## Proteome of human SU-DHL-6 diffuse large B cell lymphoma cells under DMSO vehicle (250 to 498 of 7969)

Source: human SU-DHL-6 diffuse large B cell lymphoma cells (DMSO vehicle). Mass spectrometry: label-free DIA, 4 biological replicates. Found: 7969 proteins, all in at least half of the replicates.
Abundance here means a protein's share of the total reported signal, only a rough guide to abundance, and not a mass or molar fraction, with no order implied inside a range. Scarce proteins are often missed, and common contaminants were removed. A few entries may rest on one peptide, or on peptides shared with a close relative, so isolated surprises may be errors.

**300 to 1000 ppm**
symbol,protein
ABCE1,ATP-binding cassette sub-family E member 1
ACAT2,"Acetyl-CoA acetyltransferase, cytosolic"
ACLY,ATP-citrate synthase
ACTN1,Alpha-actinin-1
ACTR2,Actin-related protein 2
ADNP,Activity-dependent neuroprotector homeobox protein
AGPAT2,1-acyl-sn-glycerol-3-phosphate acyltransferase beta
AK2,"Adenylate kinase 2, mitochondrial"
AKR1B1/AKR1B15,Aldo-keto reductase family 1 member B1
ALDH18A1,Delta-1-pyrroline-5-carboxylate synthase
ALYREF,THO complex subunit 4
ANP32A,Acidic leucine-rich nuclear phosphoprotein 32 family member A
ANP32E,Acidic leucine-rich nuclear phosphoprotein 32 family member E
ANXA5,Annexin A5
ANXA6,Annexin A6
APEX1,DNA repair nuclease/redox regulator APEX1
ARF3/ARF1,ADP-ribosylation factor 3
ARHGDIA,Rho GDP-dissociation inhibitor 1
ARPC2,Actin-related protein 2/3 complex subunit 2
ARPC5,Actin-related protein 2/3 complex subunit 5
ATIC,Bifunctional purine biosynthesis protein ATIC
ATP1A1/ATP1A3/ATP4A/…,Sodium/potassium-transporting ATPase subunit alpha-1
ATP1B3,Sodium/potassium-transporting ATPase subunit beta-3
ATP5F1B,"ATP synthase F(1) complex subunit beta, mitochondrial"
BPNT1,"3'(2'),5'-bisphosphate nucleotidase 1"
BZW1,eIF5-mimic protein 2
BZW2,eIF5-mimic protein 1
C9orf78,Splicing factor C9orf78
CACYBP,Calcyclin-binding protein
CALM1/CALM2/CALM3,Calmodulin-1
CAP1,Adenylyl cyclase-associated protein 1
CAPZA1/CAPZA2,F-actin-capping protein subunit alpha-1
CARHSP1,Calcium-regulated heat-stable protein 1
CBX3,Chromobox protein homolog 3
CBX5,Chromobox protein homolog 5
CCT3,T-complex protein 1 subunit gamma
CD74,HLA class II histocompatibility antigen gamma chain
CD9,CD9 antigen
CDC37,Hsp90 co-chaperone Cdc37
CDC5L,Cell division cycle 5-like protein
CDK6,Cyclin-dependent kinase 6
CLIC1,Chloride intracellular channel protein 1
CLTA,Clathrin light chain A
CORO1C,Coronin-1C
CRLF3,Cytokine receptor-like factor 3
CS,"Citrate synthase, mitochondrial"
CSNK2A1/CSNK2A3,Casein kinase II subunit alpha
DDX17,Probable ATP-dependent RNA helicase DDX17
DDX21,Nucleolar RNA helicase 2
DDX3X/DDX3Y,ATP-dependent RNA helicase DDX3X
DHX9,ATP-dependent RNA helicase A
DNAJA1,DnaJ homolog subfamily A member 1
DYNC1H1,Cytoplasmic dynein 1 heavy chain 1
EBP,"3-beta-hydroxysteroid-Delta(8),Delta(7)-isomerase"
ECH1,"Delta(3,5)-Delta(2,4)-dienoyl-CoA isomerase, mitochondrial"
EIF2S2,Eukaryotic translation initiation factor 2 subunit 2
EIF2S3/EIF2S3B,Eukaryotic translation initiation factor 2 subunit 3
EIF3F,Eukaryotic translation initiation factor 3 subunit F
EIF3H,Eukaryotic translation initiation factor 3 subunit H
EIF3I,Eukaryotic translation initiation factor 3 subunit I
EIF3L,Eukaryotic translation initiation factor 3 subunit L
EIF4H,Eukaryotic translation initiation factor 4H
ELAVL1,ELAV-like protein 1
ETFB,Electron transfer flavoprotein subunit beta
FABP5,Fatty acid-binding protein 5
FAU,Ubiquitin-like FUBI-ribosomal protein eS30 fusion protein
FBL,rRNA 2'-O-methyltransferase fibrillarin
FH,"Fumarate hydratase, mitochondrial"
FKBP1A,Peptidyl-prolyl cis-trans isomerase FKBP1A
FUBP1,Far upstream element-binding protein 1
G3BP1,Ras GTPase-activating protein-binding protein 1
G6PD,Glucose-6-phosphate 1-dehydrogenase
GABARAPL2,Gamma-aminobutyric acid receptor-associated protein-like 2
GANAB,Neutral alpha-glucosidase AB
GART,Trifunctional purine biosynthetic protein adenosine-3
GMFB/GMFG,Glia maturation factor beta
GMPS,GMP synthase [glutamine-hydrolyzing]
GNAS/GNAI2/GNAI3/…,Guanine nucleotide-binding protein G(s) subunit alpha isoforms short
GNB1/GNB4/GNB2,Guanine nucleotide-binding protein G(I)/G(S)/G(T) subunit beta-1
GNE,Bifunctional UDP-N-acetylglucosamine 2-epimerase/N-acetylmannosamine kinase
GOT2,"Aspartate aminotransferase, mitochondrial"
GPI,Glucose-6-phosphate isomerase
GSPT1/GSPT2,Eukaryotic peptide chain release factor GTP-binding subunit ERF3A
GSS,Glutathione synthetase
GSTO1,Glutathione S-transferase omega-1
HCLS1,Hematopoietic lineage cell-specific protein
HDAC1,Histone deacetylase 1
HDGF,Hepatoma-derived growth factor
HLA-B,"HLA class I histocompatibility antigen, B alpha chain"
HLA-DPA1,"HLA class II histocompatibility antigen, DP alpha 1 chain"
HLA-DPB1,"HLA class II histocompatibility antigen, DP beta 1 chain"
HMGA1,High mobility group protein HMG-I/HMG-Y
HMOX2,Heme oxygenase 2
HSPA1L/HSPA1A/HSPA1B,Heat shock 70 kDa protein 1-like
IGF2R,Cation-independent mannose-6-phosphate receptor
ILF2,Interleukin enhancer-binding factor 2
ILF3,Interleukin enhancer-binding factor 3
IMPDH2,Inosine-5'-monophosphate dehydrogenase 2
IPO5,Importin-5
LARP1,La-related protein 1
LRPPRC,"Leucine-rich PPR motif-containing protein, mitochondrial"
LUC7L2/LUC7L,Putative RNA-binding protein Luc7-like 2
LYN/LCK/BLK/…,Tyrosine-protein kinase Lyn
MACROH2A1/MACROH2A2,Core histone macro-H2A.1
MAPRE1,Microtubule-associated protein RP/EB family member 1
MARCKSL1,MARCKS-related protein
MAT2A,S-adenosylmethionine synthase isoform type-2
MATR3,Matrin-3
MCM2,DNA replication licensing factor MCM2
MCM3,DNA replication licensing factor MCM3
MCM4,DNA replication licensing factor MCM4
MCM6,DNA replication licensing factor MCM6
MDH1,"Malate dehydrogenase, cytoplasmic"
MIA2,Melanoma inhibitory activity protein 2
MIF,Macrophage migration inhibitory factor
MRPS22,Small ribosomal subunit protein mS22
MTHFD1/MTHFD1L,"C-1-tetrahydrofolate synthase, cytoplasmic"
MTHFD1L,"Monofunctional C1-tetrahydrofolate synthase, mitochondrial"
MTHFD2,"Bifunctional methylenetetrahydrofolate dehydrogenase/cyclohydrolase, mitochondrial"
MYL12B/MYL12A,Myosin regulatory light chain 12B
MYL6,Myosin light polypeptide 6
MYL6B/MYL6,Myosin light chain 6B
NACA,"Nascent polypeptide-associated complex subunit alpha, muscle-specific form"
NAP1L1,Nucleosome assembly protein 1-like 1
NDE1/NDEL1,Nuclear distribution protein nudE homolog 1
NSRP1,Nuclear speckle splicing regulatory protein 1
NUDC,Nuclear migration protein nudC
NUDT21,Cleavage and polyadenylation specificity factor subunit 5
P4HB,Protein disulfide-isomerase
PABPC1/PABPC3,Polyadenylate-binding protein 1
PABPC4/PABPC1,Polyadenylate-binding protein 4
PARK7,Parkinson disease protein 7
PCBP2,Poly(rC)-binding protein 2
PDIA6,Protein disulfide-isomerase A6
PFKL,"ATP-dependent 6-phosphofructokinase, liver type"
PHB1,Prohibitin 1
PHB2,Prohibitin-2
PHGDH,D-3-phosphoglycerate dehydrogenase
PLEC,Plectin
PLIN3,Perilipin-3
PNP,Purine nucleoside phosphorylase
PPP1CA,Serine/threonine-protein phosphatase PP1-alpha catalytic subunit
PPP2CA/PPP2CB,Serine/threonine-protein phosphatase 2A catalytic subunit alpha isoform
PPP2R1A,Serine/threonine-protein phosphatase 2A 65 kDa regulatory subunit A alpha isoform
PRDX3,"Thioredoxin-dependent peroxide reductase, mitochondrial"
PRDX6,Peroxiredoxin-6
PREP,Prolyl endopeptidase
PRKCSH,Glucosidase 2 subunit beta
PRKDC,DNA-dependent protein kinase catalytic subunit
PRMT1,Protein arginine N-methyltransferase 1
PRPF19,Pre-mRNA-processing factor 19
PRPF8,Pre-mRNA-processing-splicing factor 8
PSAT1,Phosphoserine aminotransferase
PSMA2,Proteasome subunit alpha type-2
PSMA3,Proteasome subunit alpha type-3
PSMA4,Proteasome subunit alpha type-4
PSMA5,Proteasome subunit alpha type-5
PSMA6,Proteasome subunit alpha type-6
PSMA7/PSMA8,Proteasome subunit alpha type-7
PSMB1,Proteasome subunit beta type-1
PSMC5/PSMC1/PSMC4,26S proteasome regulatory subunit 8
PSMD2,26S proteasome non-ATPase regulatory subunit 2
PSME1,Proteasome activator complex subunit 1
PSME2,Proteasome activator complex subunit 2
RAB11B/RAB11A,Ras-related protein Rab-11B
RAB15,Ras-related protein Rab-15
RAB1B,Ras-related protein Rab-1B
RAB7A,Ras-related protein Rab-7a
RABL6,Rab-like protein 6
RAC2/RAC1/RAC3,Ras-related C3 botulinum toxin substrate 2
RALY,RNA-binding protein Raly
RBBP4,Histone-binding protein RBBP4
RBM14,RNA-binding protein 14
RBM8A,RNA-binding protein 8A
RCC2,Protein RCC2
RCSD1,CapZ-interacting protein
RHOA/RHOC,Transforming protein RhoA
RNF20,E3 ubiquitin-protein ligase BRE1A
RPA1,Replication protein A 70 kDa DNA-binding subunit
RPA2,Replication protein A 32 kDa subunit
RPL22,Large ribosomal subunit protein eL22
RPL23A,Large ribosomal subunit protein uL23
RPL24,Large ribosomal subunit protein eL24
RPL26/RPL26L1,Large ribosomal subunit protein uL24
RPL32,Large ribosomal subunit protein eL32
RPL36,Large ribosomal subunit protein eL36
RPL36A/RPL36AL,Large ribosomal subunit protein eL42
RPL37A,Large ribosomal subunit protein eL43
RPL39/RPL39P5,Large ribosomal subunit protein eL39
RPN1,Dolichyl-diphosphooligosaccharide--protein glycosyltransferase subunit 1
RPS15,Small ribosomal subunit protein uS19
RPS21,Small ribosomal subunit protein eS21
RPS24,Small ribosomal subunit protein eS24
RPS27,Small ribosomal subunit protein eS27
RPS28,Small ribosomal subunit protein eS28
RPS29,Small ribosomal subunit protein uS14
RSL1D1,Ribosomal L1 domain-containing protein 1
RTCB,RNA-splicing ligase RtcB homolog
RTN3,Reticulon-3
RUVBL2,RuvB-like 2
SAP18,Histone deacetylase complex subunit SAP18
SH3BGRL3,SH3 domain-binding glutamic acid-rich-like protein 3
SLC16A1,Monocarboxylate transporter 1
SLC29A1,Equilibrative nucleoside transporter 1
SND1,Staphylococcal nuclease domain-containing protein 1
SNRPA,U1 small nuclear ribonucleoprotein A
SNRPB/SNRPN,Small nuclear ribonucleoprotein-associated proteins B and B'
SNRPE,Small nuclear ribonucleoprotein E
SPTAN1,"Spectrin alpha chain, non-erythrocytic 1"
SPTBN1,"Spectrin beta chain, non-erythrocytic 1"
SRP14,Signal recognition particle 14 kDa protein
SRSF1,Serine/arginine-rich splicing factor 1
SRSF4,Serine/arginine-rich splicing factor 4
SRSF7,Serine/arginine-rich splicing factor 7
SSBP1,"Single-stranded DNA-binding protein, mitochondrial"
SSRP1,FACT complex subunit SSRP1
ST13/ST13P4,Hsc70-interacting protein
SUB1,Activated RNA polymerase II transcriptional coactivator p15
SUMO3/SUMO2,Small ubiquitin-related modifier 3
SYNCRIP,Heterogeneous nuclear ribonucleoprotein Q
TAF15/FUS,TATA-binding protein-associated factor 2N
TARDBP,TAR DNA-binding protein 43
TCERG1,Transcription elongation regulator 1
TFRC,Transferrin receptor protein 1
THRAP3,Thyroid hormone receptor-associated protein 3
TMPO,"Lamina-associated polypeptide 2, isoforms beta/gamma"
TOP2B/TOP2A,DNA topoisomerase 2-beta
TPM3,Tropomyosin alpha-3 chain
TPR,Nucleoprotein TPR
TRIM28,Transcription intermediary factor 1-beta
TSN,Translin
TTI1,TELO2-interacting protein 1 homolog
TUBB4B/TUBB2A/TUBB2B,Tubulin beta-4B chain
TYMS,Thymidylate synthase
U2AF2,Splicing factor U2AF 65 kDa subunit
UBA1,Ubiquitin-like modifier-activating enzyme 1
UBE2I,SUMO-conjugating enzyme UBC9
UBE2L3/UBE2L5,Ubiquitin-conjugating enzyme E2 L3
UBE2N/UBE2NL,Ubiquitin-conjugating enzyme E2 N
UGP2,UTP--glucose-1-phosphate uridylyltransferase
UQCC1,Ubiquinol-cytochrome c reductase complex assembly factor 1
USP14,Ubiquitin carboxyl-terminal hydrolase 14
USP7,Ubiquitin carboxyl-terminal hydrolase 7
VAPA,Vesicle-associated membrane protein-associated protein A
VCP,Transitional endoplasmic reticulum ATPase
VDAC2,Non-selective voltage-gated ion channel VDAC2
YARS1,"Tyrosine--tRNA ligase, cytoplasmic"
YBX1/YBX3/YBX2,Y-box-binding protein 1
YWHAH,14-3-3 protein eta